Title: RABIF Guanine nucleotide exchange factor MSS4, Homo sapiens [P47224] (entries 1 to 179 of 359)

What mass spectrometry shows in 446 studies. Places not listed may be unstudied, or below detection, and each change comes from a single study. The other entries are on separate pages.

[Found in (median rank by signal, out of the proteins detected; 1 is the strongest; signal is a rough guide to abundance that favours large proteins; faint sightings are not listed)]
Flp-In 293 cells | no. 290 of 7700 (1 study)
iPSC-derived dopaminergic neurons | no. 640 of 8800 (1 study)
HEK293 Flp-In cells | no. 740 of 8400 (1 study)
stem cell-derived islets | no. 810 of 4700 (1 study)
OPM-2 cells | no. 1100 of 8100 (1 study)
melanoma tumor | no. 680 of 2700 (1 study)
vertebra bone marrow | no. 1100 of 5400 (1 study)
VL-17A cells | no. 1100 of 6100 (1 study)
SK-N-BE(2) cells | no. 1300 of 7600 (1 study)
endothelial colony forming cells | no. 1400 of 8300 (1 study)
MV4-11 cells | no. 1400 of 7400 (3 studies, 1200 to 4000)
JHOC-5 cells | no. 1300 of 6900 (2 studies, 780 to 1900)
NCI-H292 cells | no. 1300 of 6000 (1 study)
kidney endothelial cells | no. 1500 of 8500 (1 study)
cardiac endothelial cells | no. 1500 of 8400 (1 study)
stratum corneum | no. 990 of 3500 (1 study)
brain endothelial cells | no. 1700 of 8500 (1 study)
liver endothelial cells | no. 1700 of 8400 (1 study)
lung endothelial cells | no. 1700 of 8500 (1 study)
blood outgrowth endothelial cells | no. 1700 of 8300 (1 study)
aortic endothelial cells | no. 1700 of 8600 (1 study)
substantia nigra | no. 1300 of 5200 (1 study)
SK-BR-3 cells | no. 1300 of 4500 (2 studies, 600 to 1900)
MCF-7 cells | no. 1400 of 5200 (20 studies, middle half 770 to 1900)
lymphoma cell lines | no. 1800 of 9100 (1 study)
transplanted colon organoids | no. 1300 of 4700 (1 study)
medulloblastoma | no. 1800 of 8200 (1 study)
medulloblastoma tumor | no. 1800 of 8300 (1 study)
skin organoid epidermis | no. 1700 of 7100 (1 study)
breast tumor | no. 1400 of 4500 (2 studies, 1300 to 1400)
IGROV1 cells | no. 1500 of 5200 (1 study)
tear fluid | no. 1100 of 3000 (3 studies, 1100 to 1700)
MDA-MB-415 cells | no. 1300 of 4000 (1 study)
melanoma cells | no. 1600 of 6100 (2 studies, 1600 to 1700)
AGS cells | no. 1500 of 5300 (3 studies, 1500 to 3200)
A2780 cells | no. 1800 of 7300 (3 studies, 1100 to 3900)
chronic lymphocytic leukemia cells | no. 1400 of 4000 (2 studies, 1300 to 1400)
double-positive cells | no. 1600 of 5800 (1 study)
KURAMOCHI cells | no. 1500 of 5100 (1 study)
ES-2 cells | no. 1500 of 4800 (1 study)
hESC-derived organoids | no. 1800 of 7200 (1 study)
BT-20 cells | no. 1400 of 4000 (1 study)
H441 cells | no. 1900 of 7700 (2 studies, 1500 to 2300)
SNU-387 cells | no. 1700 of 6300 (2 studies, 1200 to 2200)
iPSC-derived microglia | no. 1800 of 6500 (3 studies, 1600 to 3300)
CD8+ CAR-T cells | no. 1800 of 6400 (1 study)
neurons | no. 1700 of 5800 (1 study)
gingival fibroblasts (Homo sapiens with Human alphaherpesvirus 1) | no. 1600 of 5200 (1 study)
glioblastoma | no. 2100 of 8300 (2 studies, 1900 to 2200)
T24 cells | no. 1800 of 6100 (2 studies, 890 to 2700)
temporal cortex | no. 1600 of 4800 (2 studies, 1300 to 1900)
Panc-1 cells | no. 1900 of 6600 (5 studies, 1200 to 4000)
iPSC-derived midbrain dopaminergic neurons | no. 2000 of 6800 (2 studies, 1500 to 2400)
prostate cancer cells | no. 2400 of 9600 (1 study)
MDA-MB-231 cells | no. 1900 of 5900 (14 studies, middle half 1700 to 3000)
jejunal enterocytes | no. 1900 of 6200 (1 study)
iPSC-derived astrocytes | no. 2100 of 6900 (2 studies, 1100 to 3100)
lung adenocarcinoma cells | no. 2100 of 7100 (2 studies, 1400 to 2800)
cultured adipocytes | no. 1900 of 6000 (1 study)
brain | no. 1500 of 3700 (2 studies, 1300 to 1800)
pelvis bone marrow | no. 1900 of 5500 (1 study)
granulosa cells | no. 1900 of 5700 (1 study)
neutrophils | no. 1600 of 3900 (2 studies, 1500 to 1700)
HEK293T cells | no. 2100 of 6400 (21 studies, middle half 1600 to 2700)
dermal fibroblasts | no. 2000 of 5700 (6 studies, 990 to 2700)
HaCaT cells | no. 2500 of 9000 (2 studies, 720 to 4200)
aortic smooth muscle cells | no. 1900 of 5300 (1 study)
IMR-90 cells | no. 2300 of 7500 (1 study)
middle temporal gyrus | no. 1500 of 3200 (1 study)
pancreatic islets | no. 2300 of 6900 (1 study)
EA.hy926 cells | no. 2400 of 7900 (2 studies, 1700 to 3100)
neural progenitor cells | no. 2200 of 6500 (2 studies, 1900 to 2500)
CaOV3 cells | no. 1900 of 5000 (1 study)
MelJuSo cells | no. 2200 of 6700 (1 study)
intestinal organoid monolayers (Homo sapiens with microbial community) | no. 2200 of 6300 (1 study)
kidney tubules | no. 1900 of 5000 (1 study)
H1299 cells | no. 2400 of 7500 (2 studies, 1600 to 3200)
sensorimotor cortex | no. 1600 of 3200 (1 study)
LP-1 cells | no. 2500 of 8100 (1 study)
T cells | no. 1500 of 3000 (3 studies, 1300 to 3100)
umbilical vein endothelial cells | no. 2200 of 6200 (2 studies, 2100 to 2300)
NIH:OVCAR-3 cells | no. 2000 of 4900 (1 study)
iPSC-derived macrophages | no. 2100 of 5300 (3 studies, 1600 to 2200)
22Rv1 cells | no. 2100 of 5600 (4 studies, 1900 to 3600)
OVSAHO cells | no. 2000 of 5000 (1 study)
colon goblet cells | no. 2400 of 6800 (1 study)
exocrine pancreas | no. 2400 of 6700 (1 study)
blood neutrophils | no. 1900 of 4100 (5 studies, 750 to 2600)
breast | no. 2500 of 7300 (1 study)
naive T cells | no. 2200 of 5400 (1 study)
HT-29 cells | no. 2900 of 9400 (2 studies, 2800 to 2900)
colorectal tumor | no. 3000 of 10000 (1 study)
memory T cells | no. 2200 of 5500 (1 study)
skull | no. 1700 of 3300 (1 study)
BeWo b30 cells | no. 1900 of 4000 (1 study)
blood | no. 1800 of 3400 (1 study)
colon organoids | no. 2600 of 7500 (1 study)
induced neurons | no. 2300 of 5400 (2 studies, 2100 to 2400)
Merkel cell carcinoma xenograft tumor (Homo sapiens with Mus musculus) | no. 3200 of 11000 (1 study)
anterior lens capsule | no. 2300 of 5500 (1 study)
CD4+ CAR-T cells | no. 2200 of 5100 (1 study)
jejunal enteroids | no. 2500 of 6700 (1 study)
MM.1S cells | no. 2600 of 6800 (5 studies, 1300 to 4900)
HEK293 cells | no. 2600 of 7200 (21 studies, middle half 2100 to 4200)
PC-3 cells | no. 2600 of 6600 (8 studies, middle half 2100 to 3400)
fibroblasts | no. 2500 of 6200 (2 studies, 1300 to 3600)
SW1463 cells | no. 3000 of 8600 (1 study)
HMEC-1 cells | no. 1800 of 3300 (1 study)
induced regulatory T cells | no. 1900 of 3500 (1 study)
coronary artery endothelial cells | no. 2200 of 4800 (1 study)
DLD-1 cells | no. 3100 of 9300 (2 studies, 2200 to 4000)
pluripotent stem cells | no. 2400 of 5600 (1 study)
MFM223 and MDA-MB-231 cells | no. 2700 of 6900 (1 study)
MD55A3 cells | no. 2800 of 7700 (1 study)
Hs 578T cells | no. 2400 of 5500 (1 study)
Jurkat cells | no. 2700 of 7200 (8 studies, middle half 2000 to 3700)
BT-474 cells | no. 2500 of 6100 (3 studies, 1400 to 3300)
activated CD4+ T cells | no. 1900 of 3400 (1 study)
epidermis of skin equivalent | no. 2000 of 3700 (1 study)
skull bone marrow | no. 2200 of 4300 (1 study)
HT-1080 cells | no. 2400 of 5000 (1 study)
A549 cells | no. 2900 of 7200 (13 studies, middle half 2500 to 3500)
SH-SY5Y cells | no. 3000 of 8000 (8 studies, middle half 2600 to 3700)
mammary epithelial and breast cancer cell lines | no. 2200 of 4300 (1 study)
MCF10A cells | no. 2900 of 7400 (3 studies, 2100 to 3200)
jejunal mucosa | no. 2800 of 6400 (1 study)
A549-ACE2 cells (Homo sapiens with Severe acute respiratory syndrome-related coronavirus) | no. 2600 of 5700 (1 study)
NCI-H23 cells | no. 2700 of 6100 (2 studies, 1600 to 3800)
DAOY cells | no. 2700 of 5900 (2 studies, 2300 to 3100)
pancreas | no. 2800 of 6300 (2 studies, 2300 to 3200)
H460 cells | no. 2800 of 6500 (1 study)
colon cancer cells | no. 2700 of 6100 (1 study)
iPSC-derived neurons | no. 2900 of 6900 (3 studies, 1900 to 3700)
hTERT RPE-1 cells | no. 3000 of 7100 (3 studies, 2400 to 4200)
colon | no. 2400 of 4800 (1 study)
liver metastasis | no. 2900 of 7000 (1 study)
QBI-293 cells | no. 3000 of 7000 (1 study)
monocyte-derived macrophages | no. 2700 of 5700 (4 studies, 2000 to 3100)
1321N1 cells | no. 3700 of 11000 (1 study)
esophagus | no. 2400 of 4600 (2 studies, 2200 to 2600)
hepatic progenitor cells | no. 2100 of 3400 (1 study)
HUVEC | no. 3300 of 8500 (3 studies, 1800 to 3300)
AC16 cells | no. 2900 of 6500 (2 studies, 2300 to 3500)
HUVEC-CS cells | no. 2800 of 5900 (1 study)
SK-OV-3 cells | no. 2500 of 4900 (2 studies, 1800 to 3300)
SK-N-BE(2)-C cells | no. 2500 of 4700 (1 study)
skin | no. 2700 of 5200 (3 studies, 1100 to 3300)
colorectal adenoma | no. 2700 of 5200 (2 studies, 1800 to 3600)
BT-549 cells | no. 3100 of 7000 (3 studies, 3000 to 3300)
dentate gyrus | no. 2600 of 4900 (1 study)
hematopoietic stem cells | no. 2200 of 3500 (1 study)
peripheral blood mononuclear cells | no. 2900 of 5900 (2 studies, 2500 to 3200)
cardiac fibroblasts | no. 2400 of 3900 (1 study)
THP-1 cells | no. 3000 of 6200 (4 studies, 1800 to 4500)
entorhinal cortex | no. 2600 of 4800 (1 study)
KARPAS-45 cells | no. 2200 of 3400 (1 study)
bone marrow mesenchymal progenitor cells | no. 2200 of 3500 (1 study)
pheochromocytoma cells | no. 2300 of 3600 (1 study)
HCT116 cells | no. 3100 of 6700 (8 studies, middle half 2800 to 3500)
CHME3 cells | no. 2300 of 3800 (1 study)
vertebra | no. 2900 of 5700 (1 study)
leukemic stem/progenitor cells | no. 3400 of 7800 (1 study)
MIA PaCa-2 cells | no. 3000 of 6000 (4 studies, 2700 to 3300)
CA1 region of hippocampus | no. 2800 of 5300 (1 study)
keratinocytes | no. 2700 of 4900 (1 study)
LUHMES cells | no. 2700 of 4700 (2 studies, 2300 to 3000)
U2OS cells | no. 3400 of 7600 (7 studies, 2000 to 5600)
HepG2 cells | no. 3500 of 7800 (9 studies, middle half 2500 to 4300)
honeycomb cyst airway | no. 2300 of 3500 (1 study)
T47D cells | no. 2900 of 5300 (4 studies, 1500 to 3300)
mesenchymal stem cells | no. 3400 of 7500 (1 study)
HCC1937 cells | no. 2500 of 4100 (1 study)
induced pluripotent stem cells | no. 3500 of 7900 (6 studies, 2400 to 5600)
lung tumor | no. 3300 of 6800 (2 studies, 2000 to 4600)
A549-ACE2 cells (Homo sapiens with Severe acute respiratory syndrome coronavirus 2) | no. 2900 of 5400 (2 studies, 2500 to 3400)
sperm | no. 3300 of 6800 (2 studies)
perirhinal cortex | no. 2800 of 4900 (1 study)
THP-1 macrophages | no. 3000 of 5500 (5 studies, 1100 to 3500)
glioma stem cells | no. 3400 of 7000 (1 study)